Wdr61 (WD repeat-containing protein 61) in Mus musculus

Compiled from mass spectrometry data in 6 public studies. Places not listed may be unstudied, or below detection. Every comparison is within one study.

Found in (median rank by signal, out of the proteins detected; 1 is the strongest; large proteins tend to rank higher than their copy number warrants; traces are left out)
paw skin [no. 1500 of 6900 (2 studies, 1200 to 1900)]
Hepa 1-6 cells [no. 1500 of 4500 (1 study)]
lens fiber cells [no. 1200 of 2400 (1 study)]
Th2 cells [no. 2100 of 7100 (1 study)]
sciatic nerve [no. 3800 of 6800 (2 studies, 3500 to 4100)]
prefrontal cortex [no. 3600 of 6200 (1 study)]

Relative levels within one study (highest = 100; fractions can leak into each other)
paw skin 100, dorsal root ganglion 63, dorsal spinal cord 55, sciatic nerve 30